Proteome of human HFFF2 fibroblasts 72 hours after infection with wild-type cytomegalovirus strain Merlin (rows 1–454 of 6811)

Human fetal foreskin fibroblasts (HFFF2) were infected with wild-type human cytomegalovirus (HCMV) strain Merlin at a multiplicity of infection of 5 and harvested 72 hours later, a late stage of the replication cycle when viral structural proteins are made. This infection served as the parental-virus reference in a study of RNA1.2, a highly expressed viral long non-coding RNA. Whole-cell proteins, both human and viral, were quantified by tandem-mass-tag labelling with MS3 quantification.

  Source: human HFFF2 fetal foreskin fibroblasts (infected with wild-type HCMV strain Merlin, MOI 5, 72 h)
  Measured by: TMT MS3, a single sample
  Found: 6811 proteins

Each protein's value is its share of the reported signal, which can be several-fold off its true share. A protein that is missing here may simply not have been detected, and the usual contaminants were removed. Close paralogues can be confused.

| rank | gene | organism | abundance (%) |
| --- | --- | --- | --- |
| 1 | AHNAK | Homo sapiens | 0.76 |
| 2 | PLEC | Homo sapiens | 0.61 |
| 3 | MYH9 | Homo sapiens | 0.53 |
| 4 | EEF2 | Homo sapiens | 0.45 |
| 5 | DYNC1H1 | Homo sapiens | 0.44 |
| 6 | ACTB | Homo sapiens | 0.42 |
| 7 | HSPA8 | Homo sapiens | 0.36 |
| 8 | FLNC | Homo sapiens | 0.35 |
| 9 | HSP90AA1 | Homo sapiens | 0.35 |
| 10 | EEF1A1 | Homo sapiens | 0.34 |
| 11 | FLNA | Homo sapiens | 0.33 |
| 12 | GAPDH | Homo sapiens | 0.32 |
| 13 | VIM | Homo sapiens | 0.31 |
| 14 | HSPA5 | Homo sapiens | 0.3 |
| 15 | PRKDC | Homo sapiens | 0.28 |
| 16 | VCL | Homo sapiens | 0.27 |
| 17 | MCP | Human cytomegalovirus | 0.25 |
| 18 | UL83 | Human cytomegalovirus | 0.25 |
| 19 | FLNB | Homo sapiens | 0.24 |
| 20 | TUBB4A | Homo sapiens | 0.24 |
| 21 | PGK1 | Homo sapiens | 0.23 |
| 22 | P4HB | Homo sapiens | 0.22 |
| 23 | TLN1 | Homo sapiens | 0.22 |
| 24 | PKM | Homo sapiens | 0.21 |
| 25 | HSP90B1 | Homo sapiens | 0.21 |
| 26 | COL6A3 | Homo sapiens | 0.21 |
| 27 | HSPD1 | Homo sapiens | 0.21 |
| 28 | CALR | Homo sapiens | 0.21 |
| 29 | ANXA2 | Homo sapiens | 0.21 |
| 30 | EIF3A | Homo sapiens | 0.19 |
| 31 | HSPA9 | Homo sapiens | 0.19 |
| 32 | STIP1 | Homo sapiens | 0.19 |
| 33 | HSPH1 | Homo sapiens | 0.19 |
| 34 | VCP | Homo sapiens | 0.19 |
| 35 | HSPA4 | Homo sapiens | 0.19 |
| 36 | ACLY | Homo sapiens | 0.18 |
| 37 | IQGAP1 | Homo sapiens | 0.18 |
| 38 | SPTAN1 | Homo sapiens | 0.18 |
| 39 | ENO1 | Homo sapiens | 0.18 |
| 40 | LMNA | Homo sapiens | 0.18 |
| 41 | CCT8 | Homo sapiens | 0.18 |
| 42 | ACTN4 | Homo sapiens | 0.18 |
| 43 | ANXA6 | Homo sapiens | 0.18 |
| 44 | CANX | Homo sapiens | 0.17 |
| 45 | HNRNPM | Homo sapiens | 0.17 |
| 46 | CLTC | Homo sapiens | 0.17 |
| 47 | EPRS1 | Homo sapiens | 0.17 |
| 48 | FASN | Homo sapiens | 0.16 |
| 49 | CCT5 | Homo sapiens | 0.15 |
| 50 | GCN1 | Homo sapiens | 0.15 |
| 51 | EZR | Homo sapiens | 0.15 |
| 52 | HSP90AB1 | Homo sapiens | 0.15 |
| 53 | TKT | Homo sapiens | 0.15 |
| 54 | MSN | Homo sapiens | 0.15 |
| 55 | MACF1 | Homo sapiens | 0.15 |
| 56 | PDIA4 | Homo sapiens | 0.15 |
| 57 | PDIA3 | Homo sapiens | 0.15 |
| 58 | TUBA1B | Homo sapiens | 0.14 |
| 59 | NCL | Homo sapiens | 0.14 |
| 60 | SPTBN1 | Homo sapiens | 0.13 |
| 61 | IRS1 | Human cytomegalovirus | 0.13 |
| 62 | HDLBP | Homo sapiens | 0.13 |
| 63 | MYOF | Homo sapiens | 0.13 |
| 64 | UL44 | Human cytomegalovirus | 0.13 |
| 65 | ATP5F1A | Homo sapiens | 0.13 |
| 66 | MYH10 | Homo sapiens | 0.13 |
| 67 | ANXA5 | Homo sapiens | 0.13 |
| 68 | HYOU1 | Homo sapiens | 0.13 |
| 69 | SERPINH1 | Homo sapiens | 0.12 |
| 70 | AARS1 | Homo sapiens | 0.12 |
| 71 | CCT2 | Homo sapiens | 0.12 |
| 72 | DDX3X | Homo sapiens | 0.12 |
| 73 | FKBP4 | Homo sapiens | 0.12 |
| 74 | UBA1 | Homo sapiens | 0.12 |
| 75 | COPA | Homo sapiens | 0.12 |
| 76 | ALDOA | Homo sapiens | 0.11 |
| 77 | RPS3 | Homo sapiens | 0.11 |
| 78 | UL25 | Human cytomegalovirus | 0.11 |
| 79 | DBP | Human cytomegalovirus | 0.11 |
| 80 | GARS1 | Homo sapiens | 0.11 |
| 81 | US22 | Human cytomegalovirus | 0.11 |
| 82 | TPI1 | Homo sapiens | 0.11 |
| 83 | PPIA | Homo sapiens | 0.11 |
| 84 | UBR4 | Homo sapiens | 0.11 |
| 85 | PFN1 | Homo sapiens | 0.11 |
| 86 | GPI | Homo sapiens | 0.11 |
| 87 | YARS1 | Homo sapiens | 0.11 |
| 88 | EIF4G1 | Homo sapiens | 0.11 |
| 89 | RPN1 | Homo sapiens | 0.11 |
| 90 | SNRNP200 | Homo sapiens | 0.11 |
| 91 | NES | Homo sapiens | 0.11 |
| 92 | MAP1B | Homo sapiens | 0.1 |
| 93 | LRPPRC | Homo sapiens | 0.1 |
| 94 | RRBP1 | Homo sapiens | 0.1 |
| 95 | RPL3 | Homo sapiens | 0.1 |
| 96 | CKAP4 | Homo sapiens | 0.1 |
| 97 | RPL4 | Homo sapiens | 0.1 |
| 98 | CAND1 | Homo sapiens | 0.1 |
| 99 | TARS1 | Homo sapiens | 0.1 |
| 100 | CAP1 | Homo sapiens | 0.1 |
| 101 | PRDX1 | Homo sapiens | 0.1 |
| 102 | KTN1 | Homo sapiens | 0.1 |
| 103 | MTHFD1 | Homo sapiens | 0.1 |
| 104 | MDH2 | Homo sapiens | 0.1 |
| 105 | CCT3 | Homo sapiens | 0.1 |
| 106 | RPL5 | Homo sapiens | 0.098 |
| 107 | CKAP5 | Homo sapiens | 0.098 |
| 108 | XRCC6 | Homo sapiens | 0.097 |
| 109 | MKI67 | Homo sapiens | 0.097 |
| 110 | XRCC5 | Homo sapiens | 0.097 |
| 111 | HADHA | Homo sapiens | 0.097 |
| 112 | EIF4A1 | Homo sapiens | 0.097 |
| 113 | PSMD1 | Homo sapiens | 0.096 |
| 114 | CCT4 | Homo sapiens | 0.094 |
| 115 | HNRNPA2B1 | Homo sapiens | 0.094 |
| 116 | PRKCSH | Homo sapiens | 0.093 |
| 117 | LGALS1 | Homo sapiens | 0.093 |
| 118 | TPR | Homo sapiens | 0.093 |
| 119 | RPS2 | Homo sapiens | 0.092 |
| 120 | PABPC1 | Homo sapiens | 0.092 |
| 121 | PSMD2 | Homo sapiens | 0.091 |
| 122 | SND1 | Homo sapiens | 0.091 |
| 123 | DDB1 | Homo sapiens | 0.091 |
| 124 | H2BC12 | Homo sapiens | 0.091 |
| 125 | RANBP2 | Homo sapiens | 0.09 |
| 126 | DHX9 | Homo sapiens | 0.09 |
| 127 | MX1 | Homo sapiens | 0.09 |
| 128 | GANAB | Homo sapiens | 0.09 |
| 129 | PPIB | Homo sapiens | 0.09 |
| 130 | GOLGA4 | Homo sapiens | 0.089 |
| 131 | YWHAQ | Homo sapiens | 0.089 |
| 132 | PRPF8 | Homo sapiens | 0.088 |
| 133 | LDHB | Homo sapiens | 0.088 |
| 134 | HNRNPK | Homo sapiens | 0.087 |
| 135 | TOP2A | Homo sapiens | 0.086 |
| 136 | ANXA1 | Homo sapiens | 0.085 |
| 137 | GSN | Homo sapiens | 0.084 |
| 138 | RTCB | Homo sapiens | 0.083 |
| 139 | CCT7 | Homo sapiens | 0.082 |
| 140 | ATP1A1 | Homo sapiens | 0.082 |
| 141 | GOLGB1 | Homo sapiens | 0.082 |
| 142 | NONO | Homo sapiens | 0.081 |
| 143 | TRIM28 | Homo sapiens | 0.081 |
| 144 | CAST | Homo sapiens | 0.081 |
| 145 | HUWE1 | Homo sapiens | 0.08 |
| 146 | EEF1G | Homo sapiens | 0.08 |
| 147 | LARS1 | Homo sapiens | 0.08 |
| 148 | UL32 | Human cytomegalovirus | 0.08 |
| 149 | ILF3 | Homo sapiens | 0.08 |
| 150 | P4HA1 | Homo sapiens | 0.079 |
| 151 | CFL1 | Homo sapiens | 0.079 |
| 152 | RPS27A | Homo sapiens | 0.079 |
| 153 | SFPQ | Homo sapiens | 0.078 |
| 154 | UL122 | Human cytomegalovirus | 0.078 |
| 155 | TCP1 | Homo sapiens | 0.078 |
| 156 | CACYBP | Homo sapiens | 0.077 |
| 157 | MAP1A | Homo sapiens | 0.077 |
| 158 | UL98 | Human cytomegalovirus | 0.077 |
| 159 | CSPG4 | Homo sapiens | 0.077 |
| 160 | YWHAE | Homo sapiens | 0.077 |
| 161 | AHNAK2 | Homo sapiens | 0.077 |
| 162 | TAGLN2 | Homo sapiens | 0.076 |
| 163 | LDHA | Homo sapiens | 0.076 |
| 164 | ATP2A2 | Homo sapiens | 0.076 |
| 165 | TAGLN | Homo sapiens | 0.076 |
| 166 | TUBAL3 | Homo sapiens | 0.076 |
| 167 | PSMC3 | Homo sapiens | 0.076 |
| 168 | RIR1 | Human cytomegalovirus | 0.075 |
| 169 | USP7 | Homo sapiens | 0.075 |
| 170 | MAP4 | Homo sapiens | 0.074 |
| 171 | RPS3A | Homo sapiens | 0.074 |
| 172 | NPM1 | Homo sapiens | 0.074 |
| 173 | PDCD6IP | Homo sapiens | 0.074 |
| 174 | UBA6 | Homo sapiens | 0.074 |
| 175 | KIF5B | Homo sapiens | 0.074 |
| 176 | FKBP10 | Homo sapiens | 0.074 |
| 177 | COPB2 | Homo sapiens | 0.074 |
| 178 | RPL7A | Homo sapiens | 0.073 |
| 179 | EIF3C | Homo sapiens | 0.073 |
| 180 | ACTN1 | Homo sapiens | 0.073 |
| 181 | GDI2 | Homo sapiens | 0.072 |
| 182 | NUDC | Homo sapiens | 0.072 |
| 183 | MDH1 | Homo sapiens | 0.072 |
| 184 | TPM3 | Homo sapiens | 0.072 |
| 185 | PCBP1 | Homo sapiens | 0.072 |
| 186 | DHX15 | Homo sapiens | 0.071 |
| 187 | TFRC | Homo sapiens | 0.071 |
| 188 | NEC2 | Human cytomegalovirus | 0.071 |
| 189 | PSMD3 | Homo sapiens | 0.071 |
| 190 | DST | Homo sapiens | 0.071 |
| 191 | TGM2 | Homo sapiens | 0.071 |
| 192 | SLC25A5 | Homo sapiens | 0.07 |
| 193 | IARS1 | Homo sapiens | 0.07 |
| 194 | ST13 | Homo sapiens | 0.07 |
| 195 | LRP1 | Homo sapiens | 0.07 |
| 196 | H4C1 | Homo sapiens | 0.07 |
| 197 | WDR1 | Homo sapiens | 0.069 |
| 198 | TPP2 | Homo sapiens | 0.069 |
| 199 | HSPE1 | Homo sapiens | 0.069 |
| 200 | CCT6A | Homo sapiens | 0.069 |
| 201 | EEF1B2 | Homo sapiens | 0.069 |
| 202 | EIF5B | Homo sapiens | 0.069 |
| 203 | UL80 | Human cytomegalovirus | 0.069 |
| 204 | EEA1 | Homo sapiens | 0.069 |
| 205 | ANPEP | Homo sapiens | 0.068 |
| 206 | DARS1 | Homo sapiens | 0.068 |
| 207 | RPS17 | Homo sapiens | 0.068 |
| 208 | DDX5 | Homo sapiens | 0.068 |
| 209 | IPO5 | Homo sapiens | 0.068 |
| 210 | DNAJB1 | Homo sapiens | 0.067 |
| 211 | TCOF1 | Homo sapiens | 0.067 |
| 212 | HNRNPA1 | Homo sapiens | 0.067 |
| 213 | HK1 | Homo sapiens | 0.066 |
| 214 | AP3B1 | Homo sapiens | 0.066 |
| 215 | GOT2 | Homo sapiens | 0.066 |
| 216 | KHSRP | Homo sapiens | 0.066 |
| 217 | COPB1 | Homo sapiens | 0.066 |
| 218 | DDX1 | Homo sapiens | 0.065 |
| 219 | GSPT1 | Homo sapiens | 0.065 |
| 220 | EIF3B | Homo sapiens | 0.065 |
| 221 | PGD | Homo sapiens | 0.065 |
| 222 | UTRN | Homo sapiens | 0.065 |
| 223 | RPL6 | Homo sapiens | 0.065 |
| 224 | XPO1 | Homo sapiens | 0.064 |
| 225 | BZW1 | Homo sapiens | 0.064 |
| 226 | HNRNPU | Homo sapiens | 0.064 |
| 227 | GART | Homo sapiens | 0.064 |
| 228 | FSCN1 | Homo sapiens | 0.063 |
| 229 | SF3B3 | Homo sapiens | 0.063 |
| 230 | EIF2S2 | Homo sapiens | 0.063 |
| 231 | PSMD12 | Homo sapiens | 0.063 |
| 232 | RPS10 | Homo sapiens | 0.063 |
| 233 | COL6A1 | Homo sapiens | 0.063 |
| 234 | UPF1 | Homo sapiens | 0.063 |
| 235 | SEPTIN9 | Homo sapiens | 0.063 |
| 236 | BASP1 | Homo sapiens | 0.063 |
| 237 | IGF2BP1 | Homo sapiens | 0.063 |
| 238 | MYO1C | Homo sapiens | 0.062 |
| 239 | NNT | Homo sapiens | 0.062 |
| 240 | GDI1 | Homo sapiens | 0.062 |
| 241 | ARCN1 | Homo sapiens | 0.062 |
| 242 | DPYSL2 | Homo sapiens | 0.062 |
| 243 | NPEPPS | Homo sapiens | 0.062 |
| 244 | PRRC2C | Homo sapiens | 0.062 |
| 245 | CORO1C | Homo sapiens | 0.062 |
| 246 | UL123 | Human cytomegalovirus | 0.062 |
| 247 | KPNB1 | Homo sapiens | 0.061 |
| 248 | PLS3 | Homo sapiens | 0.061 |
| 249 | TUBB | Homo sapiens | 0.061 |
| 250 | SYNCRIP | Homo sapiens | 0.061 |
| 251 | PYGB | Homo sapiens | 0.061 |
| 252 | RPS16 | Homo sapiens | 0.061 |
| 253 | GFPT1 | Homo sapiens | 0.061 |
| 254 | CALU | Homo sapiens | 0.061 |
| 255 | TOP1 | Homo sapiens | 0.061 |
| 256 | CSDE1 | Homo sapiens | 0.06 |
| 257 | RAD50 | Homo sapiens | 0.06 |
| 258 | PSMC2 | Homo sapiens | 0.06 |
| 259 | CSE1L | Homo sapiens | 0.06 |
| 260 | CLIP1 | Homo sapiens | 0.06 |
| 261 | SLK | Homo sapiens | 0.06 |
| 262 | GLUD1 | Homo sapiens | 0.06 |
| 263 | UL141 | Human cytomegalovirus | 0.06 |
| 264 | KARS1 | Homo sapiens | 0.06 |
| 265 | STAT1 | Homo sapiens | 0.06 |
| 266 | PARP1 | Homo sapiens | 0.06 |
| 267 | RPL13A | Homo sapiens | 0.059 |
| 268 | HNRNPR | Homo sapiens | 0.059 |
| 269 | TALDO1 | Homo sapiens | 0.059 |
| 270 | MATR3 | Homo sapiens | 0.059 |
| 271 | RPL17 | Homo sapiens | 0.059 |
| 272 | PSMD11 | Homo sapiens | 0.059 |
| 273 | EIF4B | Homo sapiens | 0.059 |
| 274 | LAP3 | Homo sapiens | 0.059 |
| 275 | TNC | Homo sapiens | 0.059 |
| 276 | RACK1 | Homo sapiens | 0.058 |
| 277 | CRTAP | Homo sapiens | 0.058 |
| 278 | SEC31A | Homo sapiens | 0.058 |
| 279 | SF3B1 | Homo sapiens | 0.058 |
| 280 | NME1 | Homo sapiens | 0.058 |
| 281 | RPL7 | Homo sapiens | 0.058 |
| 282 | HADHB | Homo sapiens | 0.058 |
| 283 | AHCY | Homo sapiens | 0.058 |
| 284 | PRDX2 | Homo sapiens | 0.058 |
| 285 | ITGB1 | Homo sapiens | 0.058 |
| 286 | UL112/UL113 | Human cytomegalovirus | 0.058 |
| 287 | CAD | Homo sapiens | 0.058 |
| 288 | DNAJA1 | Homo sapiens | 0.058 |
| 289 | CLTCL1 | Homo sapiens | 0.057 |
| 290 | UL84 | Human cytomegalovirus | 0.057 |
| 291 | RPL35A | Homo sapiens | 0.057 |
| 292 | LRRC59 | Homo sapiens | 0.057 |
| 293 | AP2B1 | Homo sapiens | 0.057 |
| 294 | UCHL1 | Homo sapiens | 0.057 |
| 295 | PITRM1 | Homo sapiens | 0.057 |
| 296 | RPL10A | Homo sapiens | 0.057 |
| 297 | RPS6 | Homo sapiens | 0.057 |
| 298 | UGP2 | Homo sapiens | 0.057 |
| 299 | HNRNPL | Homo sapiens | 0.056 |
| 300 | AKAP12 | Homo sapiens | 0.056 |
| 301 | ATP5F1B | Homo sapiens | 0.056 |
| 302 | TUFM | Homo sapiens | 0.056 |
| 303 | PCNA | Homo sapiens | 0.056 |
| 304 | ACACA | Homo sapiens | 0.056 |
| 305 | MYL12B | Homo sapiens | 0.056 |
| 306 | RPS19 | Homo sapiens | 0.056 |
| 307 | LMNB1 | Homo sapiens | 0.056 |
| 308 | PHB2 | Homo sapiens | 0.055 |
| 309 | ACIN1 | Homo sapiens | 0.055 |
| 310 | UL148 | Human cytomegalovirus | 0.055 |
| 311 | MCM6 | Homo sapiens | 0.055 |
| 312 | IMMT | Homo sapiens | 0.055 |
| 313 | PYGL | Homo sapiens | 0.055 |
| 314 | RARS1 | Homo sapiens | 0.055 |
| 315 | EIF3L | Homo sapiens | 0.055 |
| 316 | TXN | Homo sapiens | 0.054 |
| 317 | RPL8 | Homo sapiens | 0.054 |
| 318 | PSMC5 | Homo sapiens | 0.054 |
| 319 | RPS9 | Homo sapiens | 0.054 |
| 320 | HSD17B4 | Homo sapiens | 0.054 |
| 321 | RPLP0 | Homo sapiens | 0.054 |
| 322 | NSF | Homo sapiens | 0.053 |
| 323 | PPP2R1A | Homo sapiens | 0.053 |
| 324 | SEC24C | Homo sapiens | 0.053 |
| 325 | UL36 | Human cytomegalovirus | 0.053 |
| 326 | PPP1R12A | Homo sapiens | 0.053 |
| 327 | PSAT1 | Homo sapiens | 0.053 |
| 328 | ATIC | Homo sapiens | 0.053 |
| 329 | RPL23A | Homo sapiens | 0.053 |
| 330 | PDCD11 | Homo sapiens | 0.053 |
| 331 | FLII | Homo sapiens | 0.053 |
| 332 | PSMC4 | Homo sapiens | 0.053 |
| 333 | SUPT16H | Homo sapiens | 0.053 |
| 334 | GSTO1 | Homo sapiens | 0.053 |
| 335 | NAA15 | Homo sapiens | 0.053 |
| 336 | VDAC2 | Homo sapiens | 0.052 |
| 337 | SERBP1 | Homo sapiens | 0.052 |
| 338 | ACO2 | Homo sapiens | 0.052 |
| 339 | DIAPH1 | Homo sapiens | 0.052 |
| 340 | RPS4X | Homo sapiens | 0.052 |
| 341 | SHMT2 | Homo sapiens | 0.052 |
| 342 | KLC1 | Homo sapiens | 0.052 |
| 343 | RPL21 | Homo sapiens | 0.052 |
| 344 | COPG1 | Homo sapiens | 0.052 |
| 345 | TRM1 | Human cytomegalovirus | 0.052 |
| 346 | GMPS | Homo sapiens | 0.052 |
| 347 | ATP5F1C | Homo sapiens | 0.052 |
| 348 | OGDH | Homo sapiens | 0.052 |
| 349 | CAVIN1 | Homo sapiens | 0.051 |
| 350 | UL52 | Human cytomegalovirus | 0.051 |
| 351 | POLR2A | Homo sapiens | 0.051 |
| 352 | ARHGDIA | Homo sapiens | 0.051 |
| 353 | SMC3 | Homo sapiens | 0.051 |
| 354 | DDX17 | Homo sapiens | 0.051 |
| 355 | UL94 | Human cytomegalovirus | 0.051 |
| 356 | RECQL | Homo sapiens | 0.051 |
| 357 | RPL34 | Homo sapiens | 0.051 |
| 358 | EIF4G2 | Homo sapiens | 0.05 |
| 359 | DDX21 | Homo sapiens | 0.05 |
| 360 | PA2G4 | Homo sapiens | 0.05 |
| 361 | SLTM | Homo sapiens | 0.05 |
| 362 | RPL18A | Homo sapiens | 0.05 |
| 363 | LMO7 | Homo sapiens | 0.05 |
| 364 | RPL31 | Homo sapiens | 0.05 |
| 365 | DNM1L | Homo sapiens | 0.05 |
| 366 | RPL24 | Homo sapiens | 0.05 |
| 367 | S100A6 | Homo sapiens | 0.05 |
| 368 | LRPAP1 | Homo sapiens | 0.05 |
| 369 | UBE2O | Homo sapiens | 0.05 |
| 370 | PNP | Homo sapiens | 0.05 |
| 371 | VARS1 | Homo sapiens | 0.05 |
| 372 | PSMC6 | Homo sapiens | 0.05 |
| 373 | HNRNPD | Homo sapiens | 0.05 |
| 374 | ATAD3B | Homo sapiens | 0.05 |
| 375 | G6PD | Homo sapiens | 0.05 |
| 376 | NAMPT | Homo sapiens | 0.05 |
| 377 | VDAC1 | Homo sapiens | 0.049 |
| 378 | RPL32 | Homo sapiens | 0.049 |
| 379 | EHD4 | Homo sapiens | 0.049 |
| 380 | COLGALT1 | Homo sapiens | 0.049 |
| 381 | UL54 | Human cytomegalovirus | 0.049 |
| 382 | DCTN1 | Homo sapiens | 0.049 |
| 383 | CTSB | Homo sapiens | 0.049 |
| 384 | PLOD1 | Homo sapiens | 0.049 |
| 385 | ACAT1 | Homo sapiens | 0.049 |
| 386 | UGGT1 | Homo sapiens | 0.049 |
| 387 | PHGDH | Homo sapiens | 0.049 |
| 388 | ERP44 | Homo sapiens | 0.049 |
| 389 | SUPT5H | Homo sapiens | 0.049 |
| 390 | CAPZB | Homo sapiens | 0.049 |
| 391 | FARSB | Homo sapiens | 0.049 |
| 392 | RDX | Homo sapiens | 0.048 |
| 393 | RTRAF | Homo sapiens | 0.048 |
| 394 | RPL10 | Homo sapiens | 0.048 |
| 395 | MIA3 | Homo sapiens | 0.048 |
| 396 | USO1 | Homo sapiens | 0.048 |
| 397 | ATL3 | Homo sapiens | 0.048 |
| 398 | UL34 | Human cytomegalovirus | 0.048 |
| 399 | PARK7 | Homo sapiens | 0.048 |
| 400 | OGT | Homo sapiens | 0.048 |
| 401 | SARS1 | Homo sapiens | 0.048 |
| 402 | CS | Homo sapiens | 0.048 |
| 403 | RGPD8 | Homo sapiens | 0.048 |
| 404 | SEC23A | Homo sapiens | 0.048 |
| 405 | ROCK2 | Homo sapiens | 0.048 |
| 406 | AHSA1 | Homo sapiens | 0.048 |
| 407 | SMARCA5 | Homo sapiens | 0.048 |
| 408 | PFKP | Homo sapiens | 0.048 |
| 409 | ACO1 | Homo sapiens | 0.048 |
| 410 | CARS1 | Homo sapiens | 0.048 |
| 411 | GEMIN5 | Homo sapiens | 0.047 |
| 412 | LMNB2 | Homo sapiens | 0.047 |
| 413 | LTA4H | Homo sapiens | 0.047 |
| 414 | UBE2N | Homo sapiens | 0.047 |
| 415 | DNAJC7 | Homo sapiens | 0.047 |
| 416 | RUVBL2 | Homo sapiens | 0.047 |
| 417 | ILK | Homo sapiens | 0.047 |
| 418 | NARS1 | Homo sapiens | 0.047 |
| 419 | SRP72 | Homo sapiens | 0.047 |
| 420 | DNM2 | Homo sapiens | 0.047 |
| 421 | TXNDC5 | Homo sapiens | 0.047 |
| 422 | YWHAZ | Homo sapiens | 0.047 |
| 423 | PSMA1 | Homo sapiens | 0.047 |
| 424 | EIF2S1 | Homo sapiens | 0.047 |
| 425 | PAK2 | Homo sapiens | 0.047 |
| 426 | UL69 | Human cytomegalovirus | 0.047 |
| 427 | POR | Homo sapiens | 0.047 |
| 428 | PFKM | Homo sapiens | 0.047 |
| 429 | ADH5 | Homo sapiens | 0.047 |
| 430 | VPS35 | Homo sapiens | 0.047 |
| 431 | PGAM1 | Homo sapiens | 0.046 |
| 432 | IGF2BP3 | Homo sapiens | 0.046 |
| 433 | SMCHD1 | Homo sapiens | 0.046 |
| 434 | ACSL3 | Homo sapiens | 0.046 |
| 435 | ASCC3 | Homo sapiens | 0.046 |
| 436 | PDIA6 | Homo sapiens | 0.046 |
| 437 | MDN1 | Homo sapiens | 0.046 |
| 438 | UL82 | Human cytomegalovirus | 0.046 |
| 439 | DDX39A | Homo sapiens | 0.046 |
| 440 | PLIN3 | Homo sapiens | 0.046 |
| 441 | LRRFIP1 | Homo sapiens | 0.046 |
| 442 | CALD1 | Homo sapiens | 0.046 |
| 443 | ALDH18A1 | Homo sapiens | 0.045 |
| 444 | IKBIP | Homo sapiens | 0.045 |
| 445 | LONP1 | Homo sapiens | 0.045 |
| 446 | MVP | Homo sapiens | 0.045 |
| 447 | SLC25A3 | Homo sapiens | 0.045 |
| 448 | EIF4G3 | Homo sapiens | 0.045 |
| 449 | CLIC1 | Homo sapiens | 0.045 |
| 450 | BCAP31 | Homo sapiens | 0.045 |
| 451 | UGDH | Homo sapiens | 0.045 |
| 452 | HNRNPUL2 | Homo sapiens | 0.045 |
| 453 | TPT1 | Homo sapiens | 0.045 |
| 454 | CKB | Homo sapiens | 0.045 |

Two viral proteins rank among the most abundant: the major capsid protein and the 65 kDa phosphoprotein pp65 (UL83), the main tegument protein of the virion. Host chaperones such as HSC70, HSP90-alpha, BiP, endoplasmin, HSP105 and the TRiC/CCT subunits are prominent alongside the fibroblast cytoskeleton, in keeping with heavy protein synthesis and folding late in infection.